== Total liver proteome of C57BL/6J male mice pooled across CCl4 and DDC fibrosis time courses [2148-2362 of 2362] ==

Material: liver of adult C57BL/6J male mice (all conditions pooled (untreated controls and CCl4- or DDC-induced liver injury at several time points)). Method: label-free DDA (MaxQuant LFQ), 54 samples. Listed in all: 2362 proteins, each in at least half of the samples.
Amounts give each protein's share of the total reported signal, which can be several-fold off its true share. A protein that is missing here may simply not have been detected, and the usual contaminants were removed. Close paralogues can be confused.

Rank	Symbol	Protein name	Share (ppm)	Detected in
2148	Actl6a	Actin-like protein 6A	5.9	33/54
2149	Sugct	Succinyl-CoA:glutarate CoA-transferase	5.8	34/54
2150	Tars2	Threonine--tRNA ligase, mitochondrial	5.8	37/54
2151	Cyp7a1	Cytochrome P450 7A1	5.8	38/54
2152	Cnot1	CCR4-NOT transcription complex subunit 1	5.8	40/54
2153	Q8WUR0	Protein C19orf12 homolog	5.8	32/54
2154	Hexa	Beta-hexosaminidase subunit alpha	5.8	35/54
2155	Gyg1	Glycogenin-1	5.8	36/54
2156	Ndufaf3	NADH dehydrogenase [ubiquinone] 1 alpha subcomplex assembly factor 3	5.7	33/54
2157	Larp1	La-related protein 1	5.7	49/54
2158	Cab39	Calcium-binding protein 39	5.7	43/54
2159	Nid2	Nidogen-2	5.7	31/54
2160	Hk1	Hexokinase-1	5.7	45/54
2161	Top2b	DNA topoisomerase 2-beta	5.6	39/54
2162	Cyp4b1	Cytochrome P450 4B1	5.6	42/54
2163	Abca8b	ABC-type organic anion transporter ABCA8B	5.6	38/54
2164	Azgp1	Zinc-alpha-2-glycoprotein	5.6	27/54
2165	Smarca5	SWI/SNF-related matrix-associated actin-dependent regulator of chromatin subfamily A member 5	5.5	38/54
2166	Slc25a23	Mitochondrial adenyl nucleotide antiporter SLC25A23	5.5	37/54
2167	Arrb1	Beta-arrestin-1	5.5	40/54
2168	Caprin1	Caprin-1	5.5	41/54
2169	Lancl2	LanC-like protein 2	5.5	43/54
2170	Ldhb	L-lactate dehydrogenase B chain	5.5	45/54
2171	Ddx39a	ATP-dependent RNA helicase DDX39A	5.5	29/54
2172	Cyp4a12b	Cytochrome P450 4A12B	5.4	31/54
2173	Abca1	Phospholipid-transporting ATPase ABCA1	5.4	34/54
2174	Sugt1	Protein SGT1 homolog	5.4	42/54
2175	Phpt1	14 kDa phosphohistidine phosphatase	5.4	42/54
2176	Zbtb20	Zinc finger and BTB domain-containing protein 20	5.4	41/54
2177	RTRAF	RNA transcription, translation and transport factor protein	5.4	34/54
2178	Dmd	Dystrophin	5.4	38/54
2179	Pigs	GPI-anchor transamidase component PIGS	5.4	40/54
2180	Rragc	Ras-related GTP-binding protein C	5.4	35/54
2181	Stk24	Serine/threonine-protein kinase 24	5.4	47/54
2182	Nudc	Nuclear migration protein nudC	5.4	36/54
2183	Eif2b1	Translation initiation factor eIF2B subunit alpha	5.3	41/54
2184	Manba	Beta-mannosidase	5.3	37/54
2185	Agfg2	Arf-GAP domain and FG repeat-containing protein 2	5.3	43/54
2186	Hbs1l	HBS1-like protein	5.3	33/54
2187	Mrps31	Small ribosomal subunit protein mS31	5.3	37/54
2188	Sars2	Serine--tRNA ligase, mitochondrial	5.2	36/54
2189	Cyp2c37	Cytochrome P450 2C37	5.2	29/54
2190	Herc4	Probable E3 ubiquitin-protein ligase HERC4	5.2	40/54
2191	Pmvk	Phosphomevalonate kinase	5.2	35/54
2192	Ppip5k2	Inositol hexakisphosphate and diphosphoinositol-pentakisphosphate kinase 2	5.2	46/54
2193	Ttll12	Tubulin--tyrosine ligase-like protein 12	5.2	35/54
2194	Serpina3n	Serine protease inhibitor A3N	5.1	29/54
2195	Akr1b8	Aldose reductase-related protein 2	5.1	41/54
2196	Acsl3	Fatty acid CoA ligase Acsl3	5.1	32/54
2197	Amdhd2	N-acetylglucosamine-6-phosphate deacetylase	5.1	36/54
2198	Btd	Biotinidase	5.1	32/54
2199	Pck2	Phosphoenolpyruvate carboxykinase [GTP], mitochondrial	5.1	29/54
2200	Pgrmc2	Membrane-associated progesterone receptor component 2	5.1	33/54
2201	Tradd	Tumor necrosis factor receptor type 1-associated DEATH domain protein	5	38/54
2202	Syne2	Nesprin-2	5	29/54
2203	Asns	Asparagine synthetase [glutamine-hydrolyzing]	5	35/54
2204	Mrpl46	Large ribosomal subunit protein mL46	5	39/54
2205	Gucy1b1	Guanylate cyclase soluble subunit beta-1	5	36/54
2206	Dazap1	DAZ-associated protein 1	5	29/54
2207	Stx12	Syntaxin-12	5	31/54
2208	Ube3a	Ubiquitin-protein ligase E3A	5	36/54
2209	Usp19	Ubiquitin carboxyl-terminal hydrolase 19	5	45/54
2210	Glrx	Glutaredoxin-1	5	27/54
2211	Sf1	Splicing factor 1	5	37/54
2212	Akt2	RAC-beta serine/threonine-protein kinase	4.9	37/54
2213	Pcna	Proliferating cell nuclear antigen	4.9	28/54
2214	Acbd3	Golgi resident protein GCP60	4.9	46/54
2215	Cd47	Leukocyte surface antigen CD47	4.9	37/54
2216	Coq3	Ubiquinone biosynthesis O-methyltransferase, mitochondrial	4.9	37/54
2217	Fhl1	Four and a half LIM domains protein 1	4.8	36/54
2218	Smu1	WD40 repeat-containing protein SMU1	4.8	34/54
2219	Mms19	MMS19 nucleotide excision repair protein homolog	4.8	43/54
2220	Wdr11	WD repeat-containing protein 11	4.8	43/54
2221	Postn	Periostin	4.7	33/54
2222	Kpna1	Importin subunit alpha-5	4.7	35/54
2223	Inpp1	Inositol polyphosphate 1-phosphatase	4.7	30/54
2224	Grpel1	GrpE protein homolog 1, mitochondrial	4.6	38/54
2225	Supv3l1	ATP-dependent RNA helicase SUPV3L1, mitochondrial	4.6	30/54
2226	Naa25	N-alpha-acetyltransferase 25, NatB auxiliary subunit	4.5	38/54
2227	Calu	Calumenin	4.5	43/54
2228	Cnpy2	Protein canopy homolog 2	4.5	30/54
2229	Ldah	Lipid droplet-associated hydrolase	4.5	44/54
2230	Mrps35	Small ribosomal subunit protein mS35	4.4	30/54
2231	Slc2a9	Solute carrier family 2, facilitated glucose transporter member 9	4.4	40/54
2232	Ngly1	Peptide-N(4)-(N-acetyl-beta-glucosaminyl)asparagine amidase	4.4	36/54
2233	Ckap4	Cytoskeleton-associated protein 4	4.4	33/54
2234	Nek7	Serine/threonine-protein kinase Nek7	4.4	33/54
2235	Celf1	CUGBP Elav-like family member 1	4.4	30/54
2236	Tigar	Fructose-2,6-bisphosphatase TIGAR	4.4	35/54
2237	Pdhx	Pyruvate dehydrogenase protein X component, mitochondrial	4.4	33/54
2238	Clec4f	C-type lectin domain family 4 member F	4.3	35/54
2239	Fam98a	Protein FAM98A	4.3	36/54
2240	Mcat	Malonyl-CoA-acyl carrier protein transacylase, mitochondrial	4.3	36/54
2241	Cyp39a1	24-hydroxycholesterol 7-alpha-hydroxylase	4.3	29/54
2242	Pgpep1	Pyroglutamyl-peptidase 1	4.3	28/54
2243	Usp24	Ubiquitin carboxyl-terminal hydrolase 24	4.2	41/54
2244	Itm2b	Integral membrane protein 2B	4.2	32/54
2245	Hacd2	Very-long-chain (3R)-3-hydroxyacyl-CoA dehydratase 2	4.2	37/54
2246	Vps4b	Vacuolar protein sorting-associated protein 4B	4.2	29/54
2247	Tmx3	Protein disulfide-isomerase TMX3	4.2	29/54
2248	Pi4ka	Phosphatidylinositol 4-kinase alpha	4.2	36/54
2249	Fabp7	Fatty acid-binding protein, brain	4.2	30/54
2250	Ppp1r7	Protein phosphatase 1 regulatory subunit 7	4.2	32/54
2251	Hectd1	E3 ubiquitin-protein ligase HECTD1	4.1	34/54
2252	Rnps1	RNA-binding protein with serine-rich domain 1	4.1	27/54
2253	Fcsk	L-fucose kinase	4.1	35/54
2254	Coq7	NADPH-dependent 3-demethoxyubiquinone 3-hydroxylase, mitochondrial	4.1	32/54
2255	Ldlr	Low-density lipoprotein receptor	4	31/54
2256	Grb14	Growth factor receptor-bound protein 14	4	36/54
2257	Pex5	Peroxisomal targeting signal 1 receptor	4	35/54
2258	Luc7l3	Luc7-like protein 3	4	37/54
2259	Necap1	Adaptin ear-binding coat-associated protein 1	3.9	29/54
2260	Dolpp1	Dolichyldiphosphatase 1	3.9	36/54
2261	Atp6v0a1	V-type proton ATPase 116 kDa subunit a 1	3.9	40/54
2262	Grb2	Growth factor receptor-bound protein 2	3.9	35/54
2263	Letmd1	LETM1 domain-containing protein 1	3.9	32/54
2264	Nt5c3a	Cytosolic 5'-nucleotidase 3A	3.8	32/54
2265	Dpysl3	Dihydropyrimidinase-related protein 3	3.8	27/54
2266	Rraga	Ras-related GTP-binding protein A	3.8	39/54
2267	Pacsin2	Protein kinase C and casein kinase substrate in neurons protein 2	3.8	32/54
2268	Pnkp	Bifunctional polynucleotide phosphatase/kinase	3.8	36/54
2269	Svil	Supervillin	3.8	30/54
2270	Ghitm	Growth hormone-inducible transmembrane protein	3.8	37/54
2271	Sco1	Protein SCO1 homolog, mitochondrial	3.7	31/54
2272	Slc7a2	Cationic amino acid transporter 2	3.7	31/54
2273	Q9CYS6	Uncharacterized protein C2orf72 homolog	3.7	29/54
2274	Tagln	Transgelin	3.7	27/54
2275	Mfn1	Mitofusin-1	3.7	27/54
2276	Brcc3	Lys-63-specific deubiquitinase BRCC36	3.7	27/54
2277	Sptlc2	Serine palmitoyltransferase 2	3.7	29/54
2278	Clmn	Calmin	3.7	39/54
2279	Stau1	Double-stranded RNA-binding protein Staufen homolog 1	3.6	29/54
2280	Mrps25	Small ribosomal subunit protein mS25	3.6	38/54
2281	Prmt5	Protein arginine N-methyltransferase 5	3.6	44/54
2282	Ggct	Gamma-glutamylcyclotransferase	3.6	33/54
2283	Lrrc40	Leucine-rich repeat-containing protein 40	3.6	41/54
2284	Gsta2	Glutathione S-transferase A2	3.6	33/54
2285	Efl1	Elongation factor-like GTPase 1	3.6	35/54
2286	Stx4	Syntaxin-4	3.6	35/54
2287	Stxbp2	Syntaxin-binding protein 2	3.5	33/54
2288	Oxct1	Succinyl-CoA:3-ketoacid coenzyme A transferase 1, mitochondrial	3.5	28/54
2289	Nudcd1	NudC domain-containing protein 1	3.5	30/54
2290	Ctps1	CTP synthase 1	3.5	37/54
2291	Gpld1	Phosphatidylinositol-glycan-specific phospholipase D	3.5	27/54
2292	Fam234a	Protein FAM234A	3.4	30/54
2293	Dennd4c	DENN domain-containing protein 4C	3.4	27/54
2294	Rab8b	Ras-related protein Rab-8B	3.4	41/54
2295	Abcb8	Mitochondrial potassium channel ATP-binding subunit	3.4	32/54
2296	Add1	Alpha-adducin	3.3	31/54
2297	Map2k4	Dual specificity mitogen-activated protein kinase kinase 4	3.3	27/54
2298	Snx6	Sorting nexin-6	3.3	28/54
2299	Twf2	Twinfilin-2	3.3	27/54
2300	S100a1	Protein S100-A1	3.3	31/54
2301	Tbcb	Tubulin-folding cofactor B	3.3	32/54
2302	Mecp2	Methyl-CpG-binding protein 2	3.2	29/54
2303	Stk38	Serine/threonine-protein kinase 38	3.2	28/54
2304	Tsg101	Tumor susceptibility gene 101 protein	3.2	28/54
2305	Nucks1	Nuclear ubiquitous casein and cyclin-dependent kinase substrate 1	3.2	27/54
2306	Cdk5rap3	CDK5 regulatory subunit-associated protein 3	3.2	30/54
2307	Nolc1	Nucleolar and coiled-body phosphoprotein 1	3.2	43/54
2308	Cyp20a1	Cytochrome P450 20A1	3.1	30/54
2309	Dcun1d1	DCN1-like protein 1	3.1	31/54
2310	Myo1d	Unconventional myosin-Id	3.1	30/54
2311	Mbl2	Mannose-binding protein C	3.1	29/54
2312	Itpr1	Inositol 1,4,5-trisphosphate-gated calcium channel ITPR1	3.1	34/54
2313	Pemt	Phosphatidylethanolamine N-methyltransferase	3.1	35/54
2314	Man2b2	Epididymis-specific alpha-mannosidase	3.1	32/54
2315	Kif21a	Kinesin-like protein KIF21A	3.1	33/54
2316	Ociad2	OCIA domain-containing protein 2	3	28/54
2317	Vps35l	VPS35 endosomal protein-sorting factor-like	3	36/54
2318	Cdk5	Cyclin-dependent kinase 5	2.9	33/54
2319	Gsk3b	Glycogen synthase kinase-3 beta	2.9	28/54
2320	Slc4a4	Electrogenic sodium bicarbonate cotransporter 1	2.8	32/54
2321	Nat10	RNA cytidine acetyltransferase	2.8	43/54
2322	Insr	Insulin receptor	2.8	37/54
2323	Cox15	Heme A synthase COX15	2.8	30/54
2324	Dynll1	Dynein light chain 1, cytoplasmic	2.8	30/54
2325	Smc3	Structural maintenance of chromosomes protein 3	2.8	28/54
2326	Ubap2l	Ubiquitin-associated protein 2-like	2.7	36/54
2327	Ndufaf2	NADH dehydrogenase [ubiquinone] 1 alpha subcomplex assembly factor 2	2.7	30/54
2328	Exoc4	Exocyst complex component 4	2.7	36/54
2329	Clcc1	Chloride channel CLIC-like protein 1	2.7	33/54
2330	Ctbp1	C-terminal-binding protein 1	2.7	32/54
2331	Dsc2	Desmocollin-2	2.6	30/54
2332	Gabarap/Gabarapl1	Gamma-aminobutyric acid receptor-associated protein	2.6	27/54
2333	Inf2	Inverted formin-2	2.6	39/54
2334	Psip1	PC4 and SFRS1-interacting protein	2.6	27/54
2335	Gbp2	Guanylate-binding protein 2	2.6	29/54
2336	Usp39	Ubiquitin carboxyl-terminal hydrolase 39	2.6	34/54
2337	Washc4	WASH complex subunit 4	2.6	27/54
2338	Vps33a	Vacuolar protein sorting-associated protein 33A	2.5	45/54
2339	Mrpl22	Large ribosomal subunit protein uL22m	2.4	32/54
2340	Uba6	Ubiquitin-like modifier-activating enzyme 6	2.4	32/54
2341	Pi4k2a	Phosphatidylinositol 4-kinase type 2-alpha	2.4	30/54
2342	Appl1	DCC-interacting protein 13-alpha	2.3	28/54
2343	Prp4k	Serine/threonine-protein kinase PRP4 homolog	2.2	28/54
2344	Hmgn2	Non-histone chromosomal protein HMG-17	2.2	38/54
2345	Rab4b	Ras-related protein Rab-4B	2.1	30/54
2346	Phkb	Phosphorylase b kinase regulatory subunit beta	2.1	27/54
2347	Thoc2	THO complex subunit 2	2.1	32/54
2348	Dtd1	D-aminoacyl-tRNA deacylase 1	2	27/54
2349	Trip12	E3 ubiquitin-protein ligase TRIP12	2	30/54
2350	Septin8	Septin-8	2	27/54
2351	Ccdc51	Mitochondrial potassium channel	1.9	33/54
2352	Snw1	SNW domain-containing protein 1	1.9	29/54
2353	C1qa	Complement C1q subcomponent subunit A	1.9	28/54
2354	Fnta	Protein farnesyltransferase/geranylgeranyltransferase type-1 subunit alpha	1.8	28/54
2355	Trappc5	Trafficking protein particle complex subunit 5	1.8	29/54
2356	Elp1	Elongator complex protein 1	1.6	27/54
2357	Yes1	Tyrosine-protein kinase Yes	1.6	29/54
2358	Rpp30	Ribonuclease P protein subunit p30	1.6	29/54
2359	Csnk2b	Casein kinase II subunit beta	1.6	28/54
2360	Mtm1	Myotubularin	1.5	28/54
2361	Grn	Progranulin	1.5	32/54
2362	Plpp1	Phospholipid phosphatase 1	0.66	30/54